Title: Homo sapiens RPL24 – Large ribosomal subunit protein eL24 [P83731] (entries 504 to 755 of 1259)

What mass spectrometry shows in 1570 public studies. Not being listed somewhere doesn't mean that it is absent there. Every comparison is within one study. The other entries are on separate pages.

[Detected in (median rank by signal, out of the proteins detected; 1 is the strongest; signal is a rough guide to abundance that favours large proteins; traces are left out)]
  adrenal gland  no. 680 of 6300 (3 studies, 590 to 990)
  cortical neurons  no. 400 of 2200 (1 study)
  iPSC-derived neuronal cells  no. 760 of 7600 (1 study)
  glioblastoma stem cells  no. 470 of 2900 (2 studies, 460 to 480)
  Mast97 cells  no. 820 of 8700 (1 study)
  RERF-LC-KJ cells  no. 500 of 3300 (1 study)
  LNCaP-abl cells  no. 380 of 1900 (1 study)
  monocyte-derived mature dendritic cells (Homo sapiens with Human alphaherpesvirus 1)  no. 550 of 3900 (1 study)
  SW48 cells  no. 510 of 3400 (1 study)
  H460 cells  no. 610 of 4800 (2 studies, 530 to 690)
  HD-MB03 cells  no. 580 of 4300 (2 studies, 220 to 950)
  mature scar  no. 330 of 1400 (1 study)
  HGEK-16 gingival keratinocytes (Homo sapiens with Aggregatibacter aphrophilus with Aggregatibacter actinomycetemcomitans)  no. 520 of 3300 (1 study)
  regulatory T cells  no. 500 of 3100 (1 study)
  amnion  no. 410 of 2100 (1 study)
  SUIT-2 cells  no. 430 of 2300 (2 studies, 400 to 460)
  HPAC cells  no. 440 of 2400 (3 studies, 420 to 750)
  gingival epithelial cells  no. 300 of 1100 (1 study)
  HGEK-16 gingival keratinocytes  no. 500 of 3100 (1 study)
  bile duct  no. 480 of 2800 (2 studies, 380 to 580)
  CD34+ bone marrow cells  no. 580 of 4100 (1 study)
  duodenum  no. 330 of 1300 (2 studies, 210 to 460)
  astrocytes (Homo sapiens with Severe acute respiratory syndrome coronavirus 2)  no. 680 of 5600 (1 study)
  Capan-2 cells  no. 450 of 2400 (3 studies, 380 to 520)
  HSB-2 cells  no. 530 of 3300 (1 study)
  lung  no. 580 of 3900 (8 studies, middle half 450 to 720)
  WPMY-1 cells  no. 510 of 3100 (1 study)
  MEL202 R625G-DEG cells  no. 830 of 7900 (1 study)
  intestine  no. 450 of 2400 (2 studies, 76 to 830)
  keratinocytes  no. 600 of 4100 (6 studies, 210 to 740)
  HGEK-16 gingival keratinocytes (Homo sapiens with Aggregatibacter actinomycetemcomitans)  no. 540 of 3300 (1 study)
  NCI-H1568 cells  no. 790 of 7200 (1 study)
  DKFZ-BT40 cells  no. 700 of 5600 (1 study)
  AsPC-1 cells  no. 590 of 4000 (3 studies, 390 to 760)
  placental villi  no. 540 of 3200 (1 study)
  bone marrow-derived mesenchymal stromal cells  no. 240 of 650 (1 study)
  distal colon  no. 380 of 1600 (1 study)
  astrocytes (Homo sapiens with Human immunodeficiency virus 1 with Severe acute respiratory syndrome coronavirus 2)  no. 710 of 5600 (1 study)
  Huh1 cells  no. 730 of 5900 (2 studies, 170 to 1300)
  lung tumor  no. 660 of 4700 (5 studies, 210 to 2800)
  epidermis  no. 440 of 2100 (4 studies, 290 to 1100)
  myotubes  no. 480 of 2500 (3 studies, 200 to 490)
  U251 cells  no. 710 of 5400 (3 studies, 420 to 850)
  COR-L24 cells  no. 890 of 8500 (1 study)
  A673 cells  no. 750 of 5900 (2 studies, 540 to 950)
  thymus  no. 540 of 3100 (1 study)
  NUGC cells  no. 460 of 2200 (1 study)
  GAMG cells  no. 810 of 7000 (2 studies, 560 to 1100)
  HGEK-16 gingival keratinocytes (Homo sapiens with Aggregatibacter aphrophilus)  no. 560 of 3300 (1 study)
  glioblastoma cells  no. 590 of 3600 (7 studies, 340 to 1200)
  glioblastoma tumor  no. 550 of 3100 (1 study)
  lung airway cells  no. 380 of 1500 (1 study)
  placental villi (Homo sapiens with Zika virus)  no. 560 of 3200 (1 study)
  iPSC-derived macrophages  no. 660 of 4500 (4 studies, 450 to 1600)
  memory T cells  no. 740 of 5500 (1 study)
  air-liquid interface bronchial epithelial cultures (Homo sapiens with Rhinovirus C)  no. 440 of 1900 (1 study)
  proximal colon  no. 390 of 1600 (1 study)
  chorionic villi  no. 390 of 1500 (1 study)
  alveolar type 2 epithelial cells  no. 510 of 2600 (1 study)
  proximal tubular epithelial cells  no. 800 of 6400 (1 study)
  primary hepatocytes  no. 710 of 4900 (3 studies, 480 to 730)
  BPH1 cells  no. 400 of 1600 (1 study)
  astrocytes  no. 640 of 4000 (3 studies, 600 to 1400)
  liver metastasis  no. 860 of 7000 (1 study)
  bone marrow mesenchymal stem cells  no. 640 of 4000 (3 studies, 67 to 960)
  thoracic aorta  no. 850 of 6800 (1 study)
  monocytes (Homo sapiens with Zika virus)  no. 550 of 2800 (1 study)
  osteoblasts  no. 870 of 7100 (1 study)
  olfactory mucosa  no. 600 of 3300 (1 study)
  podocytes  no. 540 of 2700 (2 studies, 270 to 810)
  HCC38 cells  no. 330 of 960 (1 study)
  lymph node  no. 470 of 2000 (1 study)
  triple-negative breast cancer cells  no. 500 of 2300 (1 study)
  CD8+ T cells  no. 510 of 2400 (4 studies, 160 to 1300)
  B cells  no. 740 of 4900 (2 studies, 140 to 1300)
  menstrual blood-derived mesenchymal stem cells  no. 380 of 1300 (1 study)
  LX-2 cells  no. 910 of 7300 (2 studies, 450 to 1400)
  cultured breast cell line  no. 880 of 6900 (1 study)
  brain microvascular endothelial cells  no. 740 of 4900 (5 studies, 240 to 1200)
  monocytes  no. 580 of 3000 (3 studies, 370 to 1100)
  endometrial stromal cells  no. 380 of 1300 (1 study)
  NCH82 cells  no. 550 of 2600 (1 study)
  ileum  no. 640 of 3500 (1 study)
  OSU-CLL cells  no. 310 of 840 (1 study)
  3D bone model  no. 630 of 3300 (1 study)
  SNU-475 cells  no. 350 of 1000 (1 study)
  breast lobules  no. 330 of 900 (1 study)
  LOUCY cells  no. 660 of 3600 (1 study)
  HFE cells  no. 450 of 1700 (1 study)
  TT cells  no. 1000 of 8100 (1 study)
  neuroblastoma cells  no. 530 of 2300 (2 studies, 420 to 650)
  exocrine pancreas parenchyma  no. 550 of 2500 (1 study)
  myoblasts  no. 580 of 2700 (2 studies, 320 to 830)
  testicular peritubular cells  no. 570 of 2600 (2 studies, 550 to 580)
  hepatocytes  no. 680 of 3500 (7 studies, 500 to 860)
  SiHa cells  no. 430 of 1400 (1 study)
  osteosarcoma cells  no. 960 of 7100 (1 study)
  epithelium overlying fibroblastic foci  no. 580 of 2500 (1 study)
  ReN-derived astrocytes  no. 550 of 2300 (1 study)
  OE19 cells  no. 650 of 3200 (1 study)
  kidney stone  no. 230 of 400 (1 study)
  CD8+ T cell clones  no. 620 of 2800 (1 study)
  intervertebral disc (Homo sapiens with Mycobacterium tuberculosis)  no. 430 of 1400 (1 study)
  giant cell tumor of bone cells  no. 970 of 7000 (1 study)
  monocyte-derived macrophages  no. 760 of 4300 (9 studies, middle half 580 to 870)
  92-1 cells  no. 630 of 2900 (1 study)
  iPSC-derived retinal pigment epithelium  no. 1000 of 7600 (1 study)
  PeTa cells  no. 710 of 3700 (1 study)
  D283 Med cells  no. 1100 of 9600 (1 study)
  T-ALL cells  no. 810 of 4800 (2 studies, 190 to 1400)
  urinary bladder  no. 790 of 4600 (1 study)
  HepAD38 cells  no. 790 of 4400 (1 study)
  blastocyst  no. 900 of 5800 (1 study)
  AML blasts  no. 900 of 5800 (2 studies, 650 to 1200)
  dental pulp stem cells  no. 780 of 4400 (1 study)
  differentiated SH-SY5Y cells  no. 430 of 1300 (1 study)
  bronchial epithelial cells (Homo sapiens with Severe acute respiratory syndrome coronavirus 2)  no. 870 of 5400 (1 study)
  pancreatic cancer cells  no. 940 of 6300 (3 studies, 270 to 1800)
  A549-hACE2 cells (Homo sapiens with Severe acute respiratory syndrome coronavirus 2)  no. 980 of 6700 (1 study)
  small intestine epithelium  no. 360 of 890 (1 study)
  pheochromocytoma cells  no. 730 of 3600 (1 study)
  LM2 cells  no. 1000 of 7400 (1 study)
  colorectal tumor  no. 770 of 4000 (5 studies, 570 to 2200)
  RD cells (Homo sapiens with Enterovirus A71)  no. 620 of 2600 (1 study)
  lung alveoli  no. 500 of 1700 (1 study)
  carotid atherosclerotic plaque  no. 820 of 4400 (1 study)
  skin dermal-epidermal junction  no. 370 of 920 (1 study)
  meibomian gland carcinoma cells  no. 750 of 3800 (1 study)
  SW480 and SW620 cells  no. 740 of 3700 (1 study)
  NLF cells  no. 740 of 3600 (1 study)
  KARPAS-45 cells  no. 720 of 3400 (1 study)
  cultured adipocytes  no. 960 of 6000 (1 study)
  nasal mucosa  no. 780 of 4000 (1 study)
  skeletal muscle myotubes  no. 730 of 3400 (2 studies, 410 to 1000)
  bronchial epithelial cells (Homo sapiens with Severe acute respiratory syndrome-related coronavirus)  no. 920 of 5400 (1 study)
  A549-hACE2 cells  no. 1000 of 6700 (1 study)
  seminal plasma  no. 350 of 780 (1 study)
  ABC-1 cells  no. 730 of 3300 (1 study)
  Ewing sarcoma cells  no. 1100 of 7300 (1 study)
  MDA-MB-435 cells  no. 570 of 2000 (1 study)
  semen  no. 540 of 1800 (1 study)
  Purkinje cells  no. 740 of 3400 (1 study)
  pancreatic tumor epithelium  no. 720 of 3200 (1 study)
  fibroblastic foci  no. 570 of 2000 (2 studies, 380 to 760)
  skeletal muscle interstitial fluid  no. 250 of 380 (1 study)
  BT12 cells  no. 620 of 2400 (1 study)
  sensorimotor cortex  no. 730 of 3200 (1 study)
  liver  no. 890 of 4700 (19 studies, middle half 570 to 1400)
  UM-UC-3 cells  no. 840 of 4100 (2 studies, 300 to 1400)
  DKFZ-BT66 cells  no. 990 of 5700 (1 study)
  OCI-Ly1 cells  no. 1200 of 7900 (1 study)
  pleura  no. 980 of 5500 (1 study)
  subcutaneous adipose tissue  no. 830 of 3900 (3 studies, 650 to 1500)
  HPAF-II cells  no. 820 of 3800 (2 studies, 260 to 1400)
  high-grade glioma  no. 780 of 3500 (2 studies, 360 to 1200)
  retina  no. 850 of 4100 (2 studies, 640 to 1100)
  paraganglioma  no. 780 of 3500 (1 study)
  ERα-CALUX cells  no. 920 of 4700 (1 study)
  middle temporal gyrus  no. 760 of 3200 (1 study)
  TEX cells  no. 1100 of 6800 (1 study)
  iPSC-derived midbrain dopaminergic neurons  no. 1100 of 6800 (2 studies, 230 to 2000)
  MO3.13 cells  no. 580 of 1800 (4 studies, 290 to 1200)
  craniopharyngioma  no. 810 of 3600 (1 study)
  terminal ileum  no. 530 of 1500 (1 study)
  NBL-S cells  no. 850 of 3900 (1 study)
  glomerulus  no. 580 of 1800 (5 studies, 420 to 890)
  GSC456 glioblastoma stem cells  no. 1100 of 7000 (1 study)
  colorectal cancer organoids  no. 1100 of 6300 (2 studies, 420 to 1800)
  ALL-SIL cells  no. 790 of 3300 (1 study)
  bone marrow stromal cells  no. 730 of 2800 (2 studies, 540 to 930)
  endometrium  no. 870 of 4000 (1 study)
  C-28/I2 cells  no. 860 of 3800 (1 study)
  small airway  no. 710 of 2600 (1 study)
  tubulointerstitium  no. 500 of 1300 (1 study)
  synovial membrane  no. 1200 of 7000 (1 study)
  renal proximal tubular epithelial cells  no. 1200 of 7500 (1 study)
  intestinal epithelial cell monolayers  no. 1000 of 5500 (1 study)
  H292 cells  no. 580 of 1700 (1 study)
  pancreatic duct-like organoids  no. 1000 of 5200 (2 studies, 660 to 1400)
  sputum  no. 670 of 2200 (2 studies, 610 to 720)
  UPMD2 cells  no. 800 of 3200 (1 study)
  iPS cells  no. 830 of 3400 (5 studies, 130 to 1000)
  vestibular schwannoma  no. 330 of 530 (1 study)
  CA1 region of hippocampus  no. 1000 of 5300 (1 study)
  germinal vesicle oocytes  no. 1100 of 6000 (1 study)
  hepatic progenitor cells  no. 840 of 3400 (1 study)
  NCI-H292 cells  no. 660 of 2000 (1 study)
  breast  no. 700 of 2300 (6 studies, 210 to 1300)
  prostate  no. 740 of 2500 (4 studies, 470 to 1200)
  H1975 cells  no. 800 of 3000 (1 study)
  uterine fluid  no. 720 of 2400 (1 study)
  thyroid  no. 660 of 2000 (2 studies, 660 to 670)
  heart left ventricle  no. 1100 of 5500 (3 studies, 1100 to 1400)
  renal proximal tubular epithelial cells (Homo sapiens with BK polyomavirus)  no. 1300 of 7500 (1 study)
  BJ fibroblasts  no. 740 of 2500 (1 study)
  testis  no. 920 of 3900 (2 studies, 560 to 1300)
  CHP-212 cells  no. 650 of 1900 (1 study)
  HFF-1 cells (Homo sapiens with Monkeypox virus)  no. 820 of 3000 (1 study)
  prefrontal cortex  no. 1100 of 5100 (2 studies, 1000 to 1100)
  coronary artery  no. 440 of 880 (1 study)
  TIG-3 cells  no. 1200 of 6700 (1 study)
  pluripotent stem cell-derived neurons  no. 950 of 4100 (1 study)
  tumor-associated macrophages  no. 1000 of 4700 (2 studies, 880 to 1200)
  CFPAC-1 cells  no. 700 of 2200 (2 studies, 630 to 770)
  glomeruli  no. 950 of 3800 (2 studies, 800 to 1100)
  JJN-3 cells  no. 1400 of 8400 (1 study)
  kidney cortex  no. 1100 of 4600 (2 studies, 1000 to 1100)
  myoblasts (Homo sapiens with Zika virus)  no. 890 of 3300 (1 study)
  naive pluripotent stem cells  no. 1000 of 4300 (1 study)
  BeWo b30 cells  no. 990 of 4000 (1 study)
  kidney  no. 880 of 3100 (8 studies, middle half 580 to 1200)
  lung microvascular endothelial cells  no. 1100 of 4600 (1 study)
  thrombus  no. 760 of 2300 (1 study)
  brown adipocytes  no. 880 of 3100 (1 study)
  HCCLM3 cells  no. 1200 of 5800 (1 study)
  gingiva  no. 610 of 1400 (1 study)
  temporal cortex  no. 1200 of 5300 (1 study)
  ileal surface epithelium  no. 540 of 1100 (1 study)
  perirhinal cortex  no. 1200 of 4900 (1 study)
  myospheres  no. 820 of 2500 (1 study)
  adipocytes  no. 1000 of 3700 (2 studies, 880 to 1100)
  appendix  no. 750 of 2000 (1 study)
  K029A cells  no. 1400 of 6600 (1 study)
  heart  no. 990 of 3500 (4 studies, 580 to 1200)
  Huh7 cells (Homo sapiens with SARS coronavirus)  no. 1400 of 6500 (1 study)
  NCI-H929 cells  no. 1600 of 8500 (1 study)
  synovial fibroblasts  no. 1100 of 4100 (2 studies, 760 to 1400)
  HEK293T cells (Homo sapiens with Severe acute respiratory syndrome coronavirus 2)  no. 1200 of 5200 (1 study)
  Tig120 fibroblasts  no. 1000 of 3500 (1 study)
  pancreatic tumor stroma  no. 760 of 1900 (1 study)
  OE33 cells  no. 1200 of 4600 (2 studies, 240 to 2100)
  gastric tumor tissue immune cells  no. 710 of 1600 (1 study)
  bone marrow stromal stem cells  no. 1100 of 3700 (1 study)
  endothelial cells  no. 900 of 2700 (2 studies, 160 to 1600)
  seminal vesicle  no. 750 of 1800 (1 study)
  anterior lens capsule  no. 1300 of 5500 (1 study)
  granulosa cells  no. 1100 of 4000 (4 studies, 420 to 2400)
  maternal-fetal contact region  no. 620 of 1200 (1 study)
  CD4+ CAR-T cells  no. 1300 of 5100 (1 study)
  left ventricle  no. 1300 of 5000 (5 studies, 890 to 4600)
  iPSC-derived cortical neurons  no. 1300 of 5500 (2 studies, 390 to 2300)
  medulloblastoma  no. 1600 of 7700 (2 studies, 120 to 3000)
  MNT-1 cells  no. 1400 of 5800 (2 studies, 550 to 2200)
  urothelial cells  no. 1600 of 7500 (1 study)
  skeletal muscle fibers  no. 800 of 2000 (7 studies, 500 to 1600)
  choroid plexus organoids  no. 1400 of 6300 (1 study)
  skin  no. 900 of 2400 (14 studies, middle half 390 to 1100)
  prostate tumor xenograft  no. 710 of 1500 (1 study)
  BxPC-3 cells  no. 890 of 2400 (1 study)
  trigeminal ganglion  no. 880 of 2300 (1 study)
  Hep3B2.1-7 cells  no. 1500 of 6600 (1 study)
  tear fluid  no. 1000 of 3100 (3 studies, 940 to 1100)